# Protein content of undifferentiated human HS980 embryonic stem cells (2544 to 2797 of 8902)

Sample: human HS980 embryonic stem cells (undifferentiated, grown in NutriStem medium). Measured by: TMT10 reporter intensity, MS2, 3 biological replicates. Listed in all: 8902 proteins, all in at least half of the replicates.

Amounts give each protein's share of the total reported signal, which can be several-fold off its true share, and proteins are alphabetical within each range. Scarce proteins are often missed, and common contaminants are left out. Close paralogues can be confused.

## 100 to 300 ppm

| gene | protein id | description |
| --- | --- | --- |
| A1BG | P04217 | Alpha-1B-glycoprotein |
| ADI1 | Q9BV57 | Acireductone dioxygenase |
| AKAP17A | Q02040 | A-kinase anchor protein 17A |
| ANXA4 | P09525 | Annexin A4 |
| ARID1B | Q8NFD5 | AT-rich interactive domain-containing protein 1B |
| ARPC3 | O15145 | Actin-related protein 2/3 complex subunit 3 |
| BLVRA | P53004 | Biliverdin reductase A |
| BRD3 | Q15059 | Bromodomain-containing protein 3 |
| C1GALT1C1 | Q96EU7 | C1GALT1-specific chaperone 1 |
| CASC3 | O15234 | Protein CASC3 |
| CCDC137 | Q6PK04 | Coiled-coil domain-containing protein 137 |
| CCNB1 | P14635 | G2/mitotic-specific cyclin-B1 |
| CDK9 | P50750 | Cyclin-dependent kinase 9 |
| CHM | P24386 | Rab proteins geranylgeranyltransferase component A 1 |
| CMBL | Q96DG6 | Carboxymethylenebutenolidase homolog |
| CNPY3 | Q9BT09 | Protein canopy homolog 3 |
| CSNK2A2 | P19784 | Casein kinase II subunit alpha' |
| CSTF1 | Q05048 | Cleavage stimulation factor subunit 1 |
| CWF19L1 | Q69YN2 | CWF19-like protein 1 |
| DCAF1 | Q9Y4B6 | DDB1- and CUL4-associated factor 1 |
| DHRS4 | Q9BTZ2 | Dehydrogenase/reductase SDR family member 4 |
| DIABLO | Q9NR28 | Diablo IAP-binding mitochondrial protein |
| EIF2D | P41214 | Eukaryotic translation initiation factor 2D |
| EP400 | Q96L91 | E1A-binding protein p400 |
| FKBP1A | P62942 | Peptidyl-prolyl cis-trans isomerase FKBP1A |
| FNDC3B | Q53EP0 | Fibronectin type III domain-containing protein 3B |
| FOCAD | Q5VW36 | Focadhesin |
| FSTL1 | Q12841 | Follistatin-related protein 1 |
| GAR1 | Q9NY12 | H/ACA ribonucleoprotein complex subunit 1 |
| GRHPR | Q9UBQ7 | Glyoxylate reductase/hydroxypyruvate reductase |
| HACD3 | Q9P035 | Very-long-chain (3R)-3-hydroxyacyl-CoA dehydratase 3 |
| HMBS | P08397 | Porphobilinogen deaminase |
| KIN | O60870 | DNA/RNA-binding protein KIN17 |
| LIN7C | Q9NUP9 | Protein lin-7 homolog C |
| LRWD1 | Q9UFC0 | Leucine-rich repeat and WD repeat-containing protein 1 |
| MANBA | O00462 | Beta-mannosidase |
| MED1 | Q15648 | Mediator of RNA polymerase II transcription subunit 1 |
| NAGK | Q9UJ70 | N-acetyl-D-glucosamine kinase |
| NDUFB6 | O95139 | NADH dehydrogenase [ubiquinone] 1 beta subcomplex subunit 6 |
| NF1 | P21359 | Neurofibromin |
| NHLRC2 | Q8NBF2 | NHL repeat-containing protein 2 |
| NOP16 | Q9Y3C1 | Nucleolar protein 16 |
| NOP9 | Q86U38 | Nucleolar protein 9 |
| NSA2 | O95478 | Ribosome biogenesis protein NSA2 homolog |
| NUDT9 | Q9BW91 | ADP-ribose pyrophosphatase, mitochondrial |
| PCCA | P05165 | Propionyl-CoA carboxylase alpha chain, mitochondrial |
| PDE12 | Q6L8Q7 | 2',5'-phosphodiesterase 12 |
| PIN1 | Q13526 | Peptidyl-prolyl cis-trans isomerase NIMA-interacting 1 |
| PNPLA6 | Q8IY17 | Patatin-like phospholipase domain-containing protein 6 |
| POLR1G | O15446 | DNA-directed RNA polymerase I subunit RPA34 |
| PRXL2A | Q9BRX8 | Peroxiredoxin-like 2A |
| PTPN6 | P29350 | Tyrosine-protein phosphatase non-receptor type 6 |
| RAB34 | Q9BZG1 | Ras-related protein Rab-34 |
| RALA | P11233 | Ras-related protein Ral-A |
| RASA1 | P20936 | Ras GTPase-activating protein 1 |
| SAP30BP | Q9UHR5 | SAP30-binding protein |
| SDCBP | O00560 | Syntenin-1 |
| SERPINB6 | P35237 | Serpin B6 |
| SH3BP1 | Q9Y3L3 | SH3 domain-binding protein 1 |
| SMC5 | Q8IY18 | Structural maintenance of chromosomes protein 5 |
| SRSF7 | Q16629 | Serine/arginine-rich splicing factor 7 |
| SYNE1 | Q8NF91 | Nesprin-1 |
| TARS2 | Q9BW92 | Threonine--tRNA ligase, mitochondrial |
| TELO2 | Q9Y4R8 | Telomere length regulation protein TEL2 homolog |
| TOR1AIP1 | Q5JTV8 | Torsin-1A-interacting protein 1 |
| TTC39C | Q8N584 | Tetratricopeptide repeat protein 39C |
| TUBG1/TUBG2 | P23258 | Tubulin gamma-1 chain |
| USP16 | Q9Y5T5 | Ubiquitin carboxyl-terminal hydrolase 16 |
| UTP25 | Q68CQ4 | U3 small nucleolar RNA-associated protein 25 homolog |
| VPS33A | Q96AX1 | Vacuolar protein sorting-associated protein 33A |
| ZFYVE1 | Q9HBF4 | Zinc finger FYVE domain-containing protein 1 |

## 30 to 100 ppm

| gene | accession | protein |
| --- | --- | --- |
| AGTPBP1 | Q9UPW5 | Cytosolic carboxypeptidase 1 |
| ALG1 | Q9BT22 | Chitobiosyldiphosphodolichol beta-mannosyltransferase |
| ALMS1 | Q8TCU4 | Centrosome-associated protein ALMS1 |
| ANO10 | Q9NW15 | Anoctamin-10 |
| ARAP1 | Q96P48 | Arf-GAP with Rho-GAP domain, ANK repeat and PH domain-containing protein 1 |
| ARHGAP18 | Q8N392 | Rho GTPase-activating protein 18 |
| ARPC5L | Q9BPX5 | Actin-related protein 2/3 complex subunit 5-like protein |
| ATP5F1E/ATP5F1EP2 | P56381 | ATP synthase F(1) complex subunit epsilon, mitochondrial |
| BLTP3B | A0JNW5 | Bridge-like lipid transfer protein family member 3B |
| BPNT1 | O95861 | 3'(2'),5'-bisphosphate nucleotidase 1 |
| BRD2 | P25440 | Bromodomain-containing protein 2 |
| BTF3L4 | Q96K17 | Transcription factor BTF3 homolog 4 |
| CAMSAP1 | Q5T5Y3 | Calmodulin-regulated spectrin-associated protein 1 |
| CAMSAP3 | Q9P1Y5 | Calmodulin-regulated spectrin-associated protein 3 |
| CC2D1A | Q6P1N0 | Coiled-coil and C2 domain-containing protein 1A |
| CDK5RAP3 | Q96JB5 | CDK5 regulatory subunit-associated protein 3 |
| CEP43 | O95684 | Centrosomal protein 43 |
| CIRBP | Q14011 | Cold-inducible RNA-binding protein |
| CMSS1 | Q9BQ75 | Protein CMSS1 |
| CNMD | O75829 | Leukocyte cell-derived chemotaxin 1 |
| CNOT11 | Q9UKZ1 | CCR4-NOT transcription complex subunit 11 |
| CTBP1 | Q13363 | C-terminal-binding protein 1 |
| CTSB | P07858 | Cathepsin B |
| CYB5B | O43169 | Cytochrome b5 type B |
| CYCS | P99999 | Cytochrome c |
| DAAM1 | Q9Y4D1 | Disheveled-associated activator of morphogenesis 1 |
| DAB2 | P98082 | Disabled homolog 2 |
| DDX47 | Q9H0S4 | Probable ATP-dependent RNA helicase DDX47 |
| DIMT1 | Q9UNQ2 | Dimethyladenosine transferase |
| DIS3L2 | Q8IYB7 | DIS3-like exonuclease 2 |
| DYNLL1 | P63167 | Dynein light chain 1, cytoplasmic |
| EEF1A2 | Q05639 | Elongation factor 1-alpha 2 |
| EFHD2 | Q96C19 | EF-hand domain-containing protein D2 |
| EIF2B2 | P49770 | Translation initiation factor eIF2B subunit beta |
| EIF4E | P06730 | Eukaryotic translation initiation factor 4E |
| EMC8 | O43402 | ER membrane protein complex subunit 8 |
| EPHB4 | P54760 | Ephrin type-B receptor 4 |
| ERO1A | Q96HE7 | ERO1-like protein alpha |
| EXOC1 | Q9NV70 | Exocyst complex component 1 |
| FBLIM1 | Q8WUP2 | Filamin-binding LIM protein 1 |
| FDXR | P22570 | NADPH:adrenodoxin oxidoreductase, mitochondrial |
| FLAD1 | Q8NFF5 | FAD synthase |
| FNDC3A | Q9Y2H6 | Fibronectin type-III domain-containing protein 3A |
| GCLC | P48506 | Glutamate--cysteine ligase catalytic subunit |
| GGH | Q92820 | Gamma-glutamyl hydrolase |
| GHITM | Q9H3K2 | Growth hormone-inducible transmembrane protein |
| GLA | P06280 | Alpha-galactosidase A |
| GNE | Q9Y223 | Bifunctional UDP-N-acetylglucosamine 2-epimerase/N-acetylmannosamine kinase |
| GOLPH3L | Q9H4A5 | Golgi phosphoprotein 3-like |
| GOSR1 | E9PCW1 | Golgi SNAP receptor complex member 1 |
| GPC1 | P35052 | Glypican-1 |
| GPRIN1 | Q7Z2K8 | G protein-regulated inducer of neurite outgrowth 1 |
| GPT2 | Q8TD30 | Alanine aminotransferase 2 |
| GRWD1 | Q9BQ67 | Glutamate-rich WD repeat-containing protein 1 |
| GSTM2 | P28161 | Glutathione S-transferase Mu 2 |
| HLTF | Q14527 | Helicase-like transcription factor |
| HOOK3 | Q86VS8 | Protein Hook homolog 3 |
| HSD17B7 | P56937 | 3-keto-steroid reductase/17-beta-hydroxysteroid dehydrogenase 7 |
| HSPBP1 | Q9NZL4 | Hsp70-binding protein 1 |
| IFI16 | Q16666 | Gamma-interferon-inducible protein 16 |
| ILVBL | A1L0T0 | 2-hydroxyacyl-CoA lyase 2 |
| IMP4 | Q96G21 | U3 small nucleolar ribonucleoprotein protein IMP4 |
| IMPA1 | P29218 | Inositol monophosphatase 1 |
| INPPL1 | O15357 | Phosphatidylinositol 3,4,5-trisphosphate 5-phosphatase 2 |
| INTS7 | Q9NVH2 | Integrator complex subunit 7 |
| KDM2B | Q8NHM5 | Lysine-specific demethylase 2B |
| KDM5B | Q9UGL1 | Lysine-specific demethylase 5B |
| LGMN | Q99538 | Legumain |
| LIMS3 | A0A0J9YXC7 | LIM and senescent cell antigen-like-containing domain protein |
| LSM6 | P62312 | U6 snRNA-associated Sm-like protein LSm6 |
| LTBP1 | Q14766 | Latent-transforming growth factor beta-binding protein 1 |
| LYN | P07948 | Tyrosine-protein kinase Lyn |
| MAD2L2 | Q9UI95 | Mitotic spindle assembly checkpoint protein MAD2B |
| MAGT1 | Q9H0U3 | Dolichyl-diphosphooligosaccharide--protein glycosyltransferase subunit MAGT1 |
| MALT1 | Q9UDY8 | Mucosa-associated lymphoid tissue lymphoma translocation protein 1 |
| MANF | P55145 | Mesencephalic astrocyte-derived neurotrophic factor |
| MAP7D1 | Q3KQU3 | MAP7 domain-containing protein 1 |
| MED14 | O60244 | Mediator of RNA polymerase II transcription subunit 14 |
| METTL16 | Q86W50 | RNA N(6)-adenosine-methyltransferase METTL16 |
| MFGE8 | Q08431 | Lactadherin |
| MIOS | Q9NXC5 | GATOR2 complex protein MIOS |
| MIPEP | Q99797 | Mitochondrial intermediate peptidase |
| MRPL49 | Q13405 | Large ribosomal subunit protein mL49 |
| MRPL58 | Q14197 | Large ribosomal subunit protein mL62 |
| MRPS23 | Q9Y3D9 | Small ribosomal subunit protein mS23 |
| MRPS6 | P82932 | Small ribosomal subunit protein bS6m |
| MRPS9 | P82933 | Small ribosomal subunit protein uS9m |
| MT-CO2 | P00403 | Cytochrome c oxidase subunit 2 |
| MTPAP | Q9NVV4 | Poly(A) RNA polymerase, mitochondrial |
| MX1 | P20591 | Interferon-induced GTP-binding protein Mx1 |
| MYO10 | Q9HD67 | Unconventional myosin-X |
| NACA | Q13765 | Nascent polypeptide-associated complex subunit alpha |
| NAXE | Q8NCW5 | NAD(P)H-hydrate epimerase |
| NCK2 | O43639 | Cytoplasmic protein NCK2 |
| NDRG1 | Q92597 | Protein NDRG1 |
| NDUFAF4 | Q9P032 | NADH dehydrogenase [ubiquinone] 1 alpha subcomplex assembly factor 4 |
| NDUFS2 | O75306 | NADH dehydrogenase [ubiquinone] iron-sulfur protein 2, mitochondrial |
| NDUFS3 | O75489 | NADH dehydrogenase [ubiquinone] iron-sulfur protein 3, mitochondrial |
| NELFCD | Q8IXH7 | Negative elongation factor C/D |
| NFYC | Q13952 | Nuclear transcription factor Y subunit gamma |
| NID1 | P14543 | Nidogen-1 |
| NIF3L1 | Q9GZT8 | NIF3-like protein 1 |
| NKTR | P30414 | NK-tumor recognition protein |
| NOM1 | Q5C9Z4 | Nucleolar MIF4G domain-containing protein 1 |
| NQO2 | P16083 | Ribosyldihydronicotinamide dehydrogenase [quinone] |
| NRAS | P01111 | GTPase NRas |
| NSD2 | O96028 | Histone-lysine N-methyltransferase NSD2 |
| NUP62 | P37198 | Nuclear pore glycoprotein p62 |
| OBI1 | Q5W0B1 | ORC ubiquitin ligase 1 |
| OSBPL11 | Q9BXB4 | Oxysterol-binding protein-related protein 11 |
| OTUD4 | Q01804 | OTU domain-containing protein 4 |
| PARG | Q86W56 | Poly(ADP-ribose) glycohydrolase |
| PARP4 | Q9UKK3 | Protein mono-ADP-ribosyltransferase PARP4 |
| PDE5A | O76074 | cGMP-specific 3',5'-cyclic phosphodiesterase |
| PFDN5 | Q99471 | Prefoldin subunit 5 |
| PHKB | Q93100 | Phosphorylase b kinase regulatory subunit beta |
| PIP4K2B | P78356 | Phosphatidylinositol 5-phosphate 4-kinase type-2 beta |
| PIR | O00625 | Pirin |
| POLR1C | O15160 | DNA-directed RNA polymerases I and III subunit RPAC1 |
| POLR2H | P52434 | DNA-directed RNA polymerases I, II, and III subunit RPABC3 |
| POLR3C | Q9BUI4 | DNA-directed RNA polymerase III subunit RPC3 |
| PPIE | Q9UNP9 | Peptidyl-prolyl cis-trans isomerase E |
| PPIP5K2 | O43314 | Inositol hexakisphosphate and diphosphoinositol-pentakisphosphate kinase 2 |
| PPP6R1 | Q9UPN7 | Serine/threonine-protein phosphatase 6 regulatory subunit 1 |
| PPT1 | P50897 | Palmitoyl-protein thioesterase 1 |
| PRCP | P42785 | Lysosomal Pro-X carboxypeptidase |
| PRKAG1 | P54619 | 5'-AMP-activated protein kinase subunit gamma-1 |
| PRODH | O43272 | Proline dehydrogenase 1, mitochondrial |
| PSMD9 | O00233 | 26S proteasome non-ATPase regulatory subunit 9 |
| PSMG1 | O95456 | Proteasome assembly chaperone 1 |
| PTPN14 | Q15678 | Tyrosine-protein phosphatase non-receptor type 14 |
| PTPRZ1 | P23471 | Receptor-type tyrosine-protein phosphatase zeta |
| RAB1B | Q9H0U4 | Ras-related protein Rab-1B |
| RAB21 | Q9UL25 | Ras-related protein Rab-21 |
| RABGGTA | Q92696 | Geranylgeranyl transferase type-2 subunit alpha |
| RAC1 | P63000 | Ras-related C3 botulinum toxin substrate 1 |
| RASA2 | Q15283 | Ras GTPase-activating protein 2 |
| RIOK2 | Q9BVS4 | Serine/threonine-protein kinase RIO2 |
| RNASEH2A | O75792 | Ribonuclease H2 subunit A |
| RPP30 | P78346 | Ribonuclease P protein subunit p30 |
| RPS26/RPS26P11 | P62854 | Small ribosomal subunit protein eS26 |
| RPUSD2 | Q8IZ73 | Pseudouridylate synthase RPUSD2 |
| SEC24A | O95486 | Protein transport protein Sec24A |
| SF3B6 | Q9Y3B4 | Splicing factor 3B subunit 6 |
| SKA3 | Q8IX90 | Spindle and kinetochore-associated protein 3 |
| SLAIN2 | Q9P270 | SLAIN motif-containing protein 2 |
| SLC12A4 | Q9UP95 | Solute carrier family 12 member 4 |
| SMAD5 | Q99717 | Mothers against decapentaplegic homolog 5 |
| SMAP1 | Q8IYB5 | Stromal membrane-associated protein 1 |
| SMG6 | Q86US8 | Telomerase-binding protein EST1A |
| SNRPD3 | P62318 | Small nuclear ribonucleoprotein Sm D3 |
| SNTB2 | Q13425 | Beta-2-syntrophin |
| SPCS2 | Q15005 | Signal peptidase complex subunit 2 |
| SRPK2 | P78362 | SRSF protein kinase 2 |
| SSBP1 | Q04837 | Single-stranded DNA-binding protein, mitochondrial |
| STXBP1 | P61764 | Syntaxin-binding protein 1 |
| TACC1 | O75410 | Transforming acidic coiled-coil-containing protein 1 |
| TBCC | Q15814 | Tubulin-specific chaperone C |
| TBK1 | Q9UHD2 | Serine/threonine-protein kinase TBK1 |
| TGFBI | Q15582 | Transforming growth factor-beta-induced protein ig-h3 |
| TIGAR | Q9NQ88 | Fructose-2,6-bisphosphatase TIGAR |
| TMEM87A | Q8NBN3 | Transmembrane protein 87A |
| TMSB4X | P62328 | Thymosin beta-4 |
| TMX3 | Q96JJ7 | Protein disulfide-isomerase TMX3 |
| TOMM20 | Q15388 | Mitochondrial import receptor subunit TOM20 homolog |
| TRMT6 | Q9UJA5 | tRNA (adenine(58)-N(1))-methyltransferase non-catalytic subunit TRM6 |
| TTF2 | Q9UNY4 | Transcription termination factor 2 |
| TUBGCP3 | Q96CW5 | Gamma-tubulin complex component 3 |
| TWF1 | Q12792 | Twinfilin-1 |
| UBASH3B | Q8TF42 | Ubiquitin-associated and SH3 domain-containing protein B |
| UBL4A | P11441 | Ubiquitin-like protein 4A |
| UBXN1 | Q04323 | UBX domain-containing protein 1 |
| UCHL5 | Q9Y5K5 | Ubiquitin carboxyl-terminal hydrolase isozyme L5 |
| UNC13B | O14795 | Protein unc-13 homolog B |
| VPS13A | Q96RL7 | Intermembrane lipid transfer protein VPS13A |
| VPS29 | Q9UBQ0 | Vacuolar protein sorting-associated protein 29 |
| VTA1 | Q9NP79 | Vacuolar protein sorting-associated protein VTA1 homolog |
| WASL | O00401 | Actin nucleation-promoting factor WASL |
| YBX3 | P16989 | Y-box-binding protein 3 |
| ZFYVE16 | Q7Z3T8 | Zinc finger FYVE domain-containing protein 16 |
| ZNF318 | Q5VUA4 | Zinc finger protein 318 |
| ZNF609 | O15014 | Zinc finger protein 609 |
| ZPR1 | O75312 | Zinc finger protein ZPR1 |